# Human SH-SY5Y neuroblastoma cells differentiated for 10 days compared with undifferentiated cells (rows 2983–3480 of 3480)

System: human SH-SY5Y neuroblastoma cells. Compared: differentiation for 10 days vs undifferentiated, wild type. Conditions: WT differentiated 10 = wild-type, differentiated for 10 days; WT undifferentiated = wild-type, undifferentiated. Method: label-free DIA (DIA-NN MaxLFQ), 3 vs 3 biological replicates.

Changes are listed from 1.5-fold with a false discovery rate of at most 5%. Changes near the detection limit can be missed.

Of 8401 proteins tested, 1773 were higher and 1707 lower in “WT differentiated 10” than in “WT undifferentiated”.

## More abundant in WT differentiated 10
ADPRS	1.6x, 3/3 agree
GARRE1	1.6x, 3/3 agree
TMCO1	1.6x, 3/3 agree
PBLD	1.6x, 3/3 agree
ALKBH8	1.6x, 3/3 agree
ALG11	1.6x, 3/3 agree
PGM2	1.6x, 3/3 agree
ILVBL	1.6x, 3/3 agree
PTCD3	1.6x, 3/3 agree
KLF12	1.6x, 3/3 agree
TRIM22	1.6x, 3/3 agree
DCAKD	1.6x, 3/3 agree
NDUFS2	1.6x, 3/3 agree
PTDSS2	1.6x, 3/3 agree
AMDHD2	1.6x, 3/3 agree
ATP6V1E1	1.6x, 3/3 agree
PPT1	1.6x, 3/3 agree
MAPRE3	1.6x, 3/3 agree
ECSIT	1.6x, 3/3 agree
CYFIP2	1.6x, 3/3 agree
PPIF	1.6x, 3/3 agree
LAMTOR5	1.6x, 3/3 agree
MRPS14	1.6x, 3/3 agree
PEX6	1.6x, 3/3 agree
TMEM11	1.6x, 3/3 agree
PPP1R16A	1.6x, 3/3 agree
GNG12	1.6x, 3/3 agree
MAPK8IP3	1.6x, 3/3 agree
OS9	1.6x, 3/3 agree
PUS10	1.6x, 3/3 agree
DDRGK1	1.6x, 3/3 agree
BOLA2	1.6x, 3/3 agree
HYOU1	1.6x, 3/3 agree
ABCA2	1.6x, 3/3 agree
ATP6V1A	1.6x, 3/3 agree
TMEM9	1.6x, 3/3 agree
CLUAP1	1.6x, 3/3 agree
SERPINH1	1.6x, 3/3 agree
BAX	1.6x, 3/3 agree
STIM1	1.6x, 3/3 agree
DNAJC5	1.6x, 3/3 agree
EMC3	1.6x, 3/3 agree
PICK1	1.6x, 3/3 agree
DDX60	1.6x, 3/3 agree
WIPF2	1.6x, 3/3 agree
NDRG2	1.6x, 3/3 agree
FLCN	1.6x, 3/3 agree
GPAA1	1.6x, 3/3 agree
MRPL51	1.6x, 3/3 agree
SLC39A6	1.6x, 3/3 agree
PHPT1	1.6x, 3/3 agree
NUMBL	1.6x, 3/3 agree
GPR107	1.6x, 3/3 agree
UBAC2	1.6x, 3/3 agree
AMPD2	1.6x, 3/3 agree
SNX12	1.6x, 3/3 agree
AFF1	1.6x, 3/3 agree
PBX1	1.6x, 3/3 agree
AKAP13	1.6x, 3/3 agree
EMC2	1.6x, 3/3 agree
MRPS12	1.6x, 3/3 agree
TPD52L2	1.6x, 3/3 agree
GRAMD2B	1.6x, 3/3 agree
MLST8	1.6x, 3/3 agree
CHCHD1	1.6x, 3/3 agree
ATP5MG	1.6x, 3/3 agree
PLEKHB2	1.6x, 3/3 agree
TLE3	1.6x, 3/3 agree
PDF	1.6x, 3/3 agree
TIMM50	1.6x, 3/3 agree
ITGB1	1.6x, 3/3 agree
LRP1	1.6x, 3/3 agree
CHD2	1.6x, 3/3 agree
MAP2K5	1.6x, 3/3 agree
SFXN4	1.6x, 3/3 agree
OTUB1	1.6x, 3/3 agree
TDRKH	1.6x, 3/3 agree
TLR2	1.6x, 3/3 agree
UBXN8	1.6x, 3/3 agree
CASP9	1.6x, 3/3 agree
ARMCX2	1.6x, 3/3 agree
PYGL	1.6x, 3/3 agree
TMEM101	1.6x, 3/3 agree
AFG1L	1.6x, 3/3 agree
NOC3L	1.6x, 3/3 agree
LRATD2	1.6x, 3/3 agree
PPP1R11	1.6x, 3/3 agree
TARS2	1.6x, 3/3 agree
EHHADH	1.6x, 3/3 agree
B3GALNT1	1.6x, 3/3 agree
BOK	1.6x, 3/3 agree
ARMCX1	1.6x, 3/3 agree
KDELR1	1.6x, 3/3 agree
ABHD11	1.6x, 3/3 agree
SLC44A2	1.6x, 3/3 agree
GRHPR	1.6x, 3/3 agree
ATP6V1B2	1.6x, 3/3 agree
CCNY	1.6x, 3/3 agree
NUCB1	1.6x, 3/3 agree
SMPD2	1.6x, 3/3 agree
ALPK1	1.6x, 3/3 agree
LRP10	1.6x, 3/3 agree
ATP5PO	1.6x, 3/3 agree
GRPEL1	1.6x, 3/3 agree
ACACA	1.6x, 3/3 agree
ECHDC1	1.6x, 3/3 agree
COQ8A	1.6x, 3/3 agree
CCDC51	1.6x, 3/3 agree
ATP5F1B	1.6x, 3/3 agree
GCDH	1.6x, 3/3 agree
WASF3	1.6x, 3/3 agree
PPP2R5B	1.6x, 3/3 agree
PITPNM1	1.6x, 3/3 agree
BLOC1S5	1.6x, 3/3 agree
MINDY1	1.6x, 3/3 agree
SUGCT	1.6x, 3/3 agree
ACTMAP	1.6x, 3/3 agree
PLEKHO2	1.6x, 3/3 agree
PPIP5K1	1.6x, 3/3 agree
VPS33A	1.6x, 3/3 agree
LRRK1	1.6x, 3/3 agree
PDZD8	1.6x, 3/3 agree
SCLY	1.6x, 3/3 agree
AMN1	1.6x, 3/3 agree
APRT	1.6x, 3/3 agree
PNPLA6	1.6x, 3/3 agree
BBS2	1.6x, 3/3 agree
MCRIP1	1.6x, 3/3 agree
MTARC1	1.6x, 3/3 agree
MYDGF	1.6x, 3/3 agree
SLC52A2	1.6x, 3/3 agree
ACOX1	1.6x, 3/3 agree
HPS4	1.6x, 3/3 agree
DGUOK	1.6x, 3/3 agree
SCAMP5	1.6x, 3/3 agree
BLOC1S6	1.6x, 3/3 agree
ENSA	1.6x, 3/3 agree
NPTN	1.6x, 3/3 agree
GET3	1.6x, 3/3 agree
TMEM175	1.6x, 3/3 agree
RNF19A	1.6x, 3/3 agree
FAM219B	1.6x, 3/3 agree
MRPL42	1.6x, 3/3 agree
MINDY4	1.6x, 3/3 agree
STX4	1.6x, 3/3 agree
SRSF12	1.6x, 3/3 agree
SLC33A1	1.6x, 3/3 agree
TAGLN3	1.6x, 3/3 agree
PPP1R14B	1.6x, 3/3 agree
AAMP	1.6x, 3/3 agree
PAK1	1.6x, 3/3 agree
ATRAID	1.6x, 3/3 agree
NT5C2	1.6x, 3/3 agree
NPM3	1.6x, 3/3 agree
TTC39C	1.6x, 3/3 agree
RTCA	1.6x, 3/3 agree
MRPL30	1.6x, 3/3 agree
DARS2	1.6x, 3/3 agree
HYI	1.6x, 3/3 agree
UBLCP1	1.6x, 3/3 agree
LDAH	1.6x, 3/3 agree
OTUD7B	1.6x, 3/3 agree
LIMA1	1.6x, 3/3 agree
DPM1	1.6x, 3/3 agree
POFUT1	1.6x, 3/3 agree
ME2	1.6x, 3/3 agree
SDCBP	1.6x, 3/3 agree
VAPA	1.6x, 3/3 agree
TBCK	1.6x, 3/3 agree
XPNPEP1	1.6x, 3/3 agree
VTA1	1.6x, 3/3 agree
AKR1B10	1.6x, 3/3 agree
TSC22D4	1.6x, 3/3 agree
VPS29	1.6x, 3/3 agree
PLPBP	1.6x, 3/3 agree
CNNM4	1.6x, 3/3 agree
CFAP36	1.6x, 3/3 agree
ADCY6	1.6x, 3/3 agree
NGLY1	1.6x, 3/3 agree
DTNBP1	1.6x, 3/3 agree
DISP1	1.5x, 3/3 agree
QRSL1	1.5x, 3/3 agree
CHN2	1.5x, 2/2 agree
DPH7	1.5x, 3/3 agree
POLB	1.5x, 3/3 agree
LIAT1	1.5x, 3/3 agree
UBE2J1	1.5x, 3/3 agree
NME1	1.5x, 3/3 agree
MCU	1.5x, 3/3 agree
TIMM10B	1.5x, 3/3 agree
TOR1B	1.5x, 3/3 agree
ATP2A2	1.5x, 3/3 agree
GBP2	1.5x, 3/3 agree
TBC1D20	1.5x, 3/3 agree
LYRM2	1.5x, 3/3 agree
SPG11	1.5x, 3/3 agree
SDHAF4	1.5x, 3/3 agree
CDH2	1.5x, 3/3 agree
SLC12A6	1.5x, 3/3 agree
TMUB1	1.5x, 3/3 agree
DHODH	1.5x, 3/3 agree
TRIM25	1.5x, 3/3 agree
ATG5	1.5x, 3/3 agree
SEL1L	1.5x, 3/3 agree
TMEM168	1.5x, 3/3 agree
MRPS10	1.5x, 3/3 agree
MRPS11	1.5x, 3/3 agree
MB21D2	1.5x, 3/3 agree
TLCD4	1.5x, 3/3 agree
PARP14	1.5x, 3/3 agree
ANXA7	1.5x, 3/3 agree
TP53I3	1.5x, 3/3 agree
PRDX1	1.5x, 3/3 agree
GUCY1A2	1.5x, 3/3 agree
USP35	1.5x, 3/3 agree
LRRC57	1.5x, 3/3 agree
MTFMT	1.5x, 3/3 agree
ATP5ME	1.5x, 3/3 agree
COMMD1	1.5x, 3/3 agree
ATP13A2	1.5x, 3/3 agree
SEC61A1	1.5x, 3/3 agree
PPP1R12C	1.5x, 3/3 agree
PGLS	1.5x, 3/3 agree
SRGAP3	1.5x, 3/3 agree
HSD17B4	1.5x, 3/3 agree
CRK	1.5x, 3/3 agree
PPTC7	1.5x, 3/3 agree
CYCS	1.5x, 3/3 agree
VPS16	1.5x, 3/3 agree
ISG15	1.5x, 3/3 agree
SEC61B	1.5x, 3/3 agree
ATP5PB	1.5x, 3/3 agree
ZDHHC3	1.5x, 3/3 agree
DTX3	1.5x, 3/3 agree
BCKDHB	1.5x, 3/3 agree
MVP	1.5x, 3/3 agree
GRAMD1A	1.5x, 3/3 agree
BNIP1	1.5x, 3/3 agree
DERL1	1.5x, 3/3 agree
EXTL2	1.5x, 3/3 agree
MANBA	1.5x, 3/3 agree
RMC1	1.5x, 3/3 agree
CHRM3	1.5x, 3/3 agree
TBC1D22B	1.5x, 3/3 agree
SFXN3	1.5x, 3/3 agree
DHRS1	1.5x, 3/3 agree
NAPA	1.5x, 3/3 agree
BCAP29	1.5x, 3/3 agree
NDUFS7	1.5x, 3/3 agree
PSMA5	1.5x, 3/3 agree
SPG7	1.5x, 3/3 agree
POMGNT2	1.5x, 3/3 agree
ADAM15	1.5x, 3/3 agree
CUL9	1.5x, 3/3 agree
ANKS1A	1.5x, 3/3 agree
BAG3	1.5x, 3/3 agree
NUDT5	1.5x, 3/3 agree
PHYKPL	1.5x, 3/3 agree
HSPA5	1.5x, 3/3 agree
INPP5A	1.5x, 3/3 agree
DFFA	1.5x, 3/3 agree
HSDL2	1.5x, 3/3 agree
XXYLT1	1.5x, 3/3 agree
GSS	1.5x, 3/3 agree
MAP3K12	1.5x, 3/3 agree
MTOR	1.5x, 3/3 agree
BMPR1A	1.5x, 3/3 agree
CDK4	1.5x, 3/3 agree
EXOC6B	1.5x, 3/3 agree
HDHD2	1.5x, 3/3 agree
THTPA	1.5x, 3/3 agree
CRADD	1.5x, 3/3 agree
CA5B	1.5x, 3/3 agree
KYAT1	1.5x, 3/3 agree
PSMA1	1.5x, 3/3 agree
ATP5F1C	1.5x, 3/3 agree
CPT1A	1.5x, 3/3 agree
SPRY2	1.5x, 3/3 agree
PTRH1	1.5x, 3/3 agree
MRPL34	1.5x, 3/3 agree
ATP5F1A	1.5x, 3/3 agree
PSMA6	1.5x, 3/3 agree
SEC63	1.5x, 3/3 agree
CDK5RAP3	1.5x, 3/3 agree
INA	1.5x, 3/3 agree
ATXN10	1.5x, 3/3 agree
POLR1D	1.5x, 3/3 agree
NFKBIE	1.5x, 3/3 agree
PRKAB1	1.5x, 3/3 agree
ZDHHC7	1.5x, 3/3 agree
RP2	1.5x, 3/3 agree
GFOD2	1.5x, 3/3 agree
SLC25A3	1.5x, 3/3 agree
ADGRA2	1.5x, 3/3 agree
GTPBP6	1.5x, 3/3 agree
SYVN1	1.5x, 3/3 agree
SMUG1	1.5x, 3/3 agree
ANKRD16	1.5x, 3/3 agree
GOSR2	1.5x, 3/3 agree
NDFIP2	1.5x, 3/3 agree
VPS50	1.5x, 3/3 agree
GUSB	1.5x, 3/3 agree
PLPP2	1.5x, 3/3 agree
CHMP4B	1.5x, 3/3 agree
BLOC1S1	1.5x, 3/3 agree
MRPS34	1.5x, 3/3 agree

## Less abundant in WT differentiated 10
HUS1	1.6x, 3/3 agree
SAP30	1.6x, 3/3 agree
DHX33	1.6x, 3/3 agree
VCL	1.6x, 3/3 agree
SPINDOC	1.6x, 3/3 agree
MYH10	1.6x, 3/3 agree
ZNF131	1.6x, 3/3 agree
FBXW8	1.6x, 3/3 agree
DCUN1D5	1.6x, 3/3 agree
MAU2	1.6x, 3/3 agree
GOLIM4	1.6x, 3/3 agree
KCTD6	1.6x, 2/2 agree
ZNF627	1.6x, 3/3 agree
RPL29	1.6x, 3/3 agree
SDC2	1.6x, 3/3 agree
CHLSN	1.6x, 3/3 agree
SH3GL1	1.6x, 3/3 agree
MRM1	1.6x, 3/3 agree
RPA3	1.6x, 3/3 agree
CETN3	1.6x, 3/3 agree
TOPORS	1.6x, 3/3 agree
PRPF18	1.6x, 3/3 agree
PRKAR1A	1.6x, 3/3 agree
TRIO	1.6x, 3/3 agree
AGPAT2	1.6x, 3/3 agree
ARFGAP3	1.6x, 3/3 agree
CUEDC2	1.6x, 3/3 agree
ATR	1.6x, 3/3 agree
SUPT6H	1.6x, 3/3 agree
PCBP1	1.6x, 3/3 agree
PHC1	1.6x, 3/3 agree
SHPK	1.6x, 3/3 agree
CLK3	1.6x, 3/3 agree
RASSF7	1.6x, 3/3 agree
ZNF227	1.6x, 3/3 agree
PMVK	1.6x, 3/3 agree
EHMT2	1.6x, 3/3 agree
HDLBP	1.6x, 3/3 agree
SYNE2	1.6x, 3/3 agree
ARID4A	1.6x, 3/3 agree
ZNF496	1.6x, 3/3 agree
FRMD5	1.6x, 3/3 agree
RBAK	1.6x, 3/3 agree
ELL	1.6x, 3/3 agree
KAT5	1.6x, 3/3 agree
BNIP2	1.6x, 3/3 agree
CMTR1	1.6x, 3/3 agree
CARNMT1	1.6x, 3/3 agree
TAF4	1.6x, 3/3 agree
BUD13	1.6x, 3/3 agree
KAZN	1.6x, 3/3 agree
PRMT7	1.6x, 3/3 agree
DIDO1	1.6x, 3/3 agree
ELAPOR2	1.5x, 3/3 agree
PLEKHF2	1.5x, 3/3 agree
MORC2	1.5x, 3/3 agree
FAM200A	1.5x, 3/3 agree
GTF2A1	1.5x, 3/3 agree
MDP1	1.5x, 3/3 agree
NHERF2	1.5x, 3/3 agree
ZMYM4	1.5x, 3/3 agree
POP5	1.5x, 3/3 agree
CCDC82	1.5x, 3/3 agree
RBM39	1.5x, 3/3 agree
PRPF39	1.5x, 3/3 agree
POT1	1.5x, 3/3 agree
TAGLN	1.5x, 3/3 agree
EIF4A3	1.5x, 3/3 agree
KMT2D	1.5x, 3/3 agree
MED12	1.5x, 3/3 agree
ZNF598	1.5x, 3/3 agree
CAPN15	1.5x, 3/3 agree
CCNQ	1.5x, 2/2 agree
RAD1	1.5x, 2/2 agree
SIN3A	1.5x, 3/3 agree
PALLD	1.5x, 3/3 agree
CHD6	1.5x, 3/3 agree
MGMT	1.5x, 3/3 agree
ST3GAL2	1.5x, 3/3 agree
PPP2R1B	1.5x, 3/3 agree
ANP32B	1.5x, 3/3 agree
RABGAP1	1.5x, 3/3 agree
HSPA1L	1.5x, 3/3 agree
NSRP1	1.5x, 3/3 agree
EIF3L	1.5x, 3/3 agree
RBM7	1.5x, 3/3 agree
NDUFS5	1.5x, 3/3 agree
ADAT3	1.5x, 3/3 agree
TTF1	1.5x, 3/3 agree
FTSJ1	1.5x, 3/3 agree
TCEAL7	1.5x, 3/3 agree
SMARCB1	1.5x, 3/3 agree
CNOT6L	1.5x, 3/3 agree
PNKP	1.5x, 3/3 agree
IMPDH1	1.5x, 3/3 agree
KCTD10	1.5x, 3/3 agree
OGT	1.5x, 3/3 agree
SETD6	1.5x, 3/3 agree
PTGS1	1.5x, 3/3 agree
CHD8	1.5x, 3/3 agree
BZW1	1.5x, 3/3 agree
WAC	1.5x, 3/3 agree
REST	1.5x, 3/3 agree
NELFB	1.5x, 3/3 agree
GTF3C4	1.5x, 3/3 agree
CARMIL1	1.5x, 3/3 agree
MED15	1.5x, 3/3 agree
RPA2	1.5x, 3/3 agree
SAP130	1.5x, 3/3 agree
GMEB2	1.5x, 3/3 agree
HNRNPDL	1.5x, 3/3 agree
MTERF3	1.5x, 3/3 agree
STEEP1	1.5x, 3/3 agree
UGP2	1.5x, 3/3 agree
ZNF451	1.5x, 3/3 agree
EAPP	1.5x, 3/3 agree
CTR9	1.5x, 3/3 agree
RNF181	1.5x, 3/3 agree
COL4A1	1.5x, 3/3 agree
NCBP2	1.5x, 3/3 agree
ZBTB48	1.5x, 3/3 agree
ZNF688	1.5x, 3/3 agree
POLR3K	1.5x, 3/3 agree
PM20D2	1.5x, 3/3 agree
RANBP1	1.5x, 3/3 agree
INTS15	1.5x, 3/3 agree
ASB3	1.5x, 3/3 agree
PLXNA1	1.5x, 3/3 agree
LRRC8C	1.5x, 3/3 agree
RPL22	1.5x, 3/3 agree
SLX9	1.5x, 3/3 agree
LIX1L	1.5x, 3/3 agree
BTF3	1.5x, 3/3 agree
MTREX	1.5x, 3/3 agree
UTRN	1.5x, 3/3 agree
PC	1.5x, 3/3 agree
WDR47	1.5x, 3/3 agree
ARHGAP23	1.5x, 3/3 agree
PHF19	1.5x, 2/2 agree
LUC7L	1.5x, 3/3 agree
EXOSC7	1.5x, 3/3 agree
FAM118A	1.5x, 3/3 agree
GNL2	1.5x, 3/3 agree
RAD17	1.5x, 3/3 agree
P4HA2	1.5x, 3/3 agree
RASSF8	1.5x, 3/3 agree
FOXJ2	1.5x, 3/3 agree
MYO1B	1.5x, 3/3 agree
DSE	1.5x, 3/3 agree
SPTLC2	1.5x, 3/3 agree
ASTE1	1.5x, 3/3 agree
TDP1	1.5x, 3/3 agree
DMAP1	1.5x, 3/3 agree
LENG9	1.5x, 3/3 agree
UBE2H	1.5x, 3/3 agree
CCDC117	1.5x, 2/2 agree
TCEA1	1.5x, 3/3 agree
CDC40	1.5x, 3/3 agree
ESS2	1.5x, 3/3 agree
HABP2	1.5x, 3/3 agree
DHX9	1.5x, 3/3 agree
DIXDC1	1.5x, 3/3 agree
NUDC	1.5x, 3/3 agree
RAD50	1.5x, 3/3 agree
EIF3E	1.5x, 3/3 agree
SEPTIN3	1.5x, 3/3 agree
NFYC	1.5x, 3/3 agree
MAP3K1	1.5x, 3/3 agree
APIP	1.5x, 3/3 agree
ZNF581	1.5x, 3/3 agree
EXOSC1	1.5x, 3/3 agree
FOXK2	1.5x, 3/3 agree
MMACHC	1.5x, 3/3 agree
CTSS	1.5x, 3/3 agree
EIF3M	1.5x, 3/3 agree
RBBP5	1.5x, 3/3 agree
METTL1	1.5x, 3/3 agree
MARK4	1.5x, 3/3 agree
FIBP	1.5x, 3/3 agree
CNRIP1	1.5x, 3/3 agree
ARHGAP10	1.5x, 3/3 agree
MED16	1.5x, 3/3 agree
ING4	1.5x, 3/3 agree
TAF9	1.5x, 3/3 agree
AHCTF1	1.5x, 3/3 agree
ARID1A	1.5x, 3/3 agree
CDK11B	1.5x, 3/3 agree
TAF5L	1.5x, 3/3 agree
GZF1	1.5x, 3/3 agree
TSPYL1	1.5x, 3/3 agree
SMARCA2	1.5x, 3/3 agree
ZNF511	1.5x, 3/3 agree